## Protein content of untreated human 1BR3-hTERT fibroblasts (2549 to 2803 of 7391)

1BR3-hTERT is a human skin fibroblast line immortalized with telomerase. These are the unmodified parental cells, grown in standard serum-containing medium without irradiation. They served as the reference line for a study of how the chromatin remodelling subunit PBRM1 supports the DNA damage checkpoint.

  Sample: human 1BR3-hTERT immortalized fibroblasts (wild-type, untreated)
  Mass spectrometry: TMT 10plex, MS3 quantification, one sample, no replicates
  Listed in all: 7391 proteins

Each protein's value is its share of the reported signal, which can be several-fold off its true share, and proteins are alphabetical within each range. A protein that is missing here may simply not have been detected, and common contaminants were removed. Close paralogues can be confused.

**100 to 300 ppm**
gene	description
ATP8B1	Phospholipid-transporting ATPase IC
BCL9L	B-cell CLL/lymphoma 9-like protein
CACTIN	Splicing factor Cactin
CPSF3	Cleavage and polyadenylation specificity factor subunit 3
CRYBG3	Very large A-kinase anchor protein
ENSA	Alpha-endosulfine
FAH	Fumarylacetoacetase
FBLN2	Fibulin-2
FECH	Ferrochelatase, mitochondrial
GOLPH3L	Golgi phosphoprotein 3-like
GSK3B	Glycogen synthase kinase-3 beta
HLTF	Helicase-like transcription factor
HSPA12A	Heat shock 70 kDa protein 12A
MFAP1	Microfibrillar-associated protein 1
MORF4L2	Mortality factor 4-like protein 2
MRPS23	Small ribosomal subunit protein mS23
NECAP2	Adaptin ear-binding coat-associated protein 2
NECTIN3	Nectin-3
NEDD1	Protein NEDD1
NOP9	Nucleolar protein 9
OSBPL3	Oxysterol-binding protein-related protein 3
PPP6R1	Serine/threonine-protein phosphatase 6 regulatory subunit 1
RELA	Transcription factor p65
RRP7A	Ribosomal RNA-processing protein 7 homolog A
TNRC6B	Trinucleotide repeat-containing gene 6B protein
TXNDC9	Thioredoxin domain-containing protein 9
UBQLN4	Ubiquilin-4
URB2	Unhealthy ribosome biogenesis protein 2 homolog

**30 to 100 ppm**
gene name	description
AARSD1	Alanyl-tRNA editing protein Aarsd1
ABHD10	Palmitoyl-protein thioesterase ABHD10, mitochondrial
ACOX1	Peroxisomal acyl-coenzyme A oxidase 1
ADAM10	Disintegrin and metalloproteinase domain-containing protein 10
ADAM17	Disintegrin and metalloproteinase domain-containing protein 17
AFG2B	ATPase family gene 2 protein homolog B
AGL	Glycogen debranching enzyme
AIDA	Axin interactor, dorsalization-associated protein
AKAP17A	A-kinase anchor protein 17A
AKR7A2	Aflatoxin B1 aldehyde reductase member 2
AKT1	RAC-alpha serine/threonine-protein kinase
ALDH16A1	Aldehyde dehydrogenase family 16 member A1
ANAPC1	Anaphase-promoting complex subunit 1
AP3M1	AP-3 complex subunit mu-1
APOBEC3B	DNA dC->dU-editing enzyme APOBEC-3B
ARHGAP10	Rho GTPase-activating protein 10
ARHGEF18	Rho guanine nucleotide exchange factor 18
B2M	Beta-2-microglobulin
BBX	HMG box transcription factor BBX
BCAP29	B-cell receptor-associated protein 29
BMP2K	BMP-2-inducible protein kinase
BRK1	Protein BRICK1
C17orf75	Protein Njmu-R1
CAMK2D	Calcium/calmodulin-dependent protein kinase type II subunit delta
CAMK4	Calcium/calmodulin-dependent protein kinase type IV
CANT1	Soluble calcium-activated nucleotidase 1
CARM1	Histone-arginine methyltransferase CARM1
CARMIL1	F-actin-uncapping protein LRRC16A
CCDC51	Mitochondrial potassium channel
CCDC93	Coiled-coil domain-containing protein 93
CCN1	CCN family member 1
CCNT1	Cyclin-T1
CD55	Complement decay-accelerating factor
CD99	CD99 antigen
CDC40	Pre-mRNA-processing factor 17
CDC42EP1	Cdc42 effector protein 1
CDK9	Cyclin-dependent kinase 9
CHLSN	Protein cholesin
CHPF2	Chondroitin sulfate glucuronyltransferase
CIZ1	Cip1-interacting zinc finger protein
CLPTM1L	Lipid scramblase CLPTM1L
CLSPN	Claspin
CPA4	Carboxypeptidase A4
CSTF2T	Cleavage stimulation factor subunit 2 tau variant
DCTN3	Dynactin subunit 3
DDX28	Probable ATP-dependent RNA helicase DDX28
DDX3Y	ATP-dependent RNA helicase DDX3Y
DDX41	Probable ATP-dependent RNA helicase DDX41
DHX57	Putative ATP-dependent RNA helicase DHX57
DOCK11	Dedicator of cytokinesis protein 11
DPF2	Zinc finger protein ubi-d4
DPP9	Dipeptidyl peptidase 9
DTX3L	E3 ubiquitin-protein ligase DTX3L
EFL1	Elongation factor-like GTPase 1
EGLN1	Egl nine homolog 1
EIF2B2	Translation initiation factor eIF2B subunit beta
EIF2B4	Translation initiation factor eIF2B subunit delta
ELMO2	Engulfment and cell motility protein 2
ELOVL1	Very long chain fatty acid elongase 1
EMC8	ER membrane protein complex subunit 8
ENOPH1	Enolase-phosphatase E1
ERCC5	DNA excision repair protein ERCC-5
ERLEC1	Endoplasmic reticulum lectin 1
EXD2	Exonuclease 3'-5' domain-containing protein 2
EXOSC8	Exosome complex component RRP43
FHL3	Four and a half LIM domains protein 3
FIBP	Acidic fibroblast growth factor intracellular-binding protein
FKBP7	Peptidyl-prolyl cis-trans isomerase FKBP7
FKBP8	Peptidyl-prolyl cis-trans isomerase FKBP8
FMN2	Formin-2
FMNL3	Formin-like protein 3
FRG1	Protein FRG1
FRMD6	FERM domain-containing protein 6
GALE	UDP-glucose 4-epimerase
GDAP1	Ganglioside-induced differentiation-associated protein 1
GGCX	Vitamin K-dependent gamma-carboxylase
GIT2	ARF GTPase-activating protein GIT2
GMPPB	Mannose-1-phosphate guanylyltransferase catalytic subunit beta
GNG12	Guanine nucleotide-binding protein G(I)/G(S)/G(O) subunit gamma-12
GPATCH4	G patch domain-containing protein 4
GPHN	Gephyrin
H2BC18	Histone H2B type 2-F
H6PD	GDH/6PGL endoplasmic bifunctional protein
HARS2	Histidine--tRNA ligase, mitochondrial
IDH3B	Isocitrate dehydrogenase [NAD] subunit beta, mitochondrial
IFI35	Interferon-induced 35 kDa protein
IFIT3	Interferon-induced protein with tetratricopeptide repeats 3
IFIT5	Interferon-induced protein with tetratricopeptide repeats 5
ILKAP	Integrin-linked kinase-associated serine/threonine phosphatase 2C
IMPA1	Inositol monophosphatase 1
IPO11	Importin-11
IRGQ	Immunity-related GTPase family Q protein
ISG20L2	Interferon-stimulated 20 kDa exonuclease-like 2
IVD	Isovaleryl-CoA dehydrogenase, mitochondrial
KAT8	Histone acetyltransferase KAT8
KPNA1	Importin subunit alpha-5
LANCL1	Glutathione S-transferase LANCL1
LAYN	Layilin
LCLAT1	Lysocardiolipin acyltransferase 1
LLGL1	Lethal(2) giant larvae protein homolog 1
LMF2	Lipase maturation factor 2
LNPK	Endoplasmic reticulum junction formation protein lunapark
LSM14A	Protein LSM14 homolog A
LSM7	U6 snRNA-associated Sm-like protein LSm7
MAN1A2	Mannosyl-oligosaccharide 1,2-alpha-mannosidase IB
MBD3	Methyl-CpG-binding domain protein 3
MECP2	Methyl-CpG-binding protein 2
METTL3	N(6)-adenosine-methyltransferase catalytic subunit METTL3
MGAT2	Alpha-1,6-mannosyl-glycoprotein 2-beta-N-acetylglucosaminyltransferase
MINK1	Misshapen-like kinase 1
MINPP1	Multiple inositol polyphosphate phosphatase 1
MRPL19	Large ribosomal subunit protein bL19m
MRPL22	Large ribosomal subunit protein uL22m
MRPL28	Large ribosomal subunit protein bL28m
MRPL48	Large ribosomal subunit protein mL48
MRPS30	Large ribosomal subunit protein mL65
MRPS34	Small ribosomal subunit protein mS34
MRPS5	Small ribosomal subunit protein uS5m
MTCH1	Mitochondrial carrier homolog 1
MTPAP	Poly(A) RNA polymerase, mitochondrial
MTR	Methionine synthase
MVK	Mevalonate kinase
NCEH1	Neutral cholesterol ester hydrolase 1
NCKIPSD	NCK-interacting protein with SH3 domain
NCOA5	Nuclear receptor coactivator 5
NDUFA13	NADH dehydrogenase [ubiquinone] 1 alpha subcomplex subunit 13
NDUFAF1	Complex I intermediate-associated protein 30, mitochondrial
NDUFAF4	NADH dehydrogenase [ubiquinone] 1 alpha subcomplex assembly factor 4
NEDD4	E3 ubiquitin-protein ligase NEDD4
NEK1	Serine/threonine-protein kinase Nek1
NEK7	Serine/threonine-protein kinase Nek7
NMT2	Glycylpeptide N-tetradecanoyltransferase 2
NOL7	U3 small nucleolar RNA-associated protein NOL7
NOP53	Ribosome biogenesis protein NOP53
NPC1	NPC intracellular cholesterol transporter 1
NPC2	NPC intracellular cholesterol transporter 2
NSMCE3	Non-structural maintenance of chromosomes element 3 homolog
NUBP2	Cytosolic Fe-S cluster assembly factor NUBP2
OBSL1	Obscurin-like protein 1
ODR4	Protein odr-4 homolog
OSTF1	Osteoclast-stimulating factor 1
PAWR	PRKC apoptosis WT1 regulator protein
PCDHGC3	Protocadherin gamma-C3
PCYOX1	Prenylcysteine oxidase 1
PCYT2	Ethanolamine-phosphate cytidylyltransferase
PEX14	Peroxisomal membrane protein PEX14
PHIP	PH-interacting protein
PIEZO1	Piezo-type mechanosensitive ion channel component 1
POLE3	DNA polymerase epsilon subunit 3
POLR1F	DNA-directed RNA polymerase I subunit RPA43
POLR2E	DNA-directed RNA polymerases I, II, and III subunit RPABC1
PPP1R12C	Protein phosphatase 1 regulatory subunit 12C
PQBP1	Polyglutamine-binding protein 1
PREB	Guanine nucleotide-exchange factor SEC12
PRPS1	Ribose-phosphate pyrophosphokinase 1
PRUNE2	Protein prune homolog 2
PSMB6	Proteasome subunit beta type-6
PSME3IP1	PSME3-interacting protein
PTGR1	Prostaglandin reductase 1
PTGS1	Prostaglandin G/H synthase 1
PTPRF	Receptor-type tyrosine-protein phosphatase F
PYGL	Glycogen phosphorylase, liver form
QDPR	Dihydropteridine reductase
QRICH1	Transcriptional regulator QRICH1
RAB2A	Ras-related protein Rab-2A
RAB32	Ras-related protein Rab-32
RAB8A	Ras-related protein Rab-8A
RER1	Protein RER1
RETSAT	All-trans-retinol 13,14-reductase
RIDA	2-iminobutanoate/2-iminopropanoate deaminase
RIPK1	Receptor-interacting serine/threonine-protein kinase 1
RPLP1	Large ribosomal subunit protein P1
RRP15	RRP15-like protein
SCD	Stearoyl-CoA desaturase
SCO2	Protein SCO2 homolog, mitochondrial
SCRN1	Secernin-1
SDHB	Succinate dehydrogenase [ubiquinone] iron-sulfur subunit, mitochondrial
SEPHS1	Selenide, water dikinase 1
SFXN3	Sideroflexin-3
SH2D4A	SH2 domain-containing protein 4A
SLC12A2	Solute carrier family 12 member 2
SLC25A10	Mitochondrial dicarboxylate carrier
SLC30A9	Proton-coupled zinc antiporter SLC30A9, mitochondrial
SLFN5	Schlafen family member 5
SLMAP	Sarcolemmal membrane-associated protein
SMARCD1	SWI/SNF-related matrix-associated actin-dependent regulator of chromatin subfamily D member 1
SMN1	Survival motor neuron protein
SNX2	Sorting nexin-2
SPC24	Kinetochore protein Spc24
SPC25	Kinetochore protein Spc25
SPOUT1	28S rRNA (uridine-N(3))-methyltransferase
SRCAP	Helicase SRCAP
STAU2	Double-stranded RNA-binding protein Staufen homolog 2
STOM	Stomatin
STRN3	Striatin-3
SYNJ2BP	Synaptojanin-2-binding protein
TAF6	Transcription initiation factor TFIID subunit 6
TBCC	Tubulin-specific chaperone C
TBX3	T-box transcription factor TBX3
TEX264	Testis-expressed protein 264
TIMM8B	Mitochondrial import inner membrane translocase subunit Tim8 B
TIPIN	TIMELESS-interacting protein
TNS2	Tensin-2
TOM1L2	TOM1-like protein 2
TRIM56	E3 ubiquitin-protein ligase TRIM56
TRMT2A	tRNA (uracil-5-)-methyltransferase homolog A
TXNDC12	Thioredoxin domain-containing protein 12
TXNL4A	Thioredoxin-like protein 4A
UBE2J1	Ubiquitin-conjugating enzyme E2 J1
UBE2L3	Ubiquitin-conjugating enzyme E2 L3
UBE4A	Ubiquitin conjugation factor E4 A
USP34	Ubiquitin carboxyl-terminal hydrolase 34
USP48	Ubiquitin carboxyl-terminal hydrolase 48
USP8	Ubiquitin carboxyl-terminal hydrolase 8
UTP3	Something about silencing protein 10
VPS16	Vacuolar protein sorting-associated protein 16 homolog
VPS33A	Vacuolar protein sorting-associated protein 33A
VPS52	Vacuolar protein sorting-associated protein 52 homolog
VPS53	Vacuolar protein sorting-associated protein 53 homolog
WDR12	Ribosome biogenesis protein WDR12
WDR6	tRNA (34-2'-O)-methyltransferase regulator WDR6
XRCC1	DNA repair protein XRCC1
YTHDC1	YTH domain-containing protein 1
ZC2HC1A	Zinc finger C2HC domain-containing protein 1A
ZC3H13	Zinc finger CCCH domain-containing protein 13
ZNF326	DBIRD complex subunit ZNF326
ZNF512	Zinc finger protein 512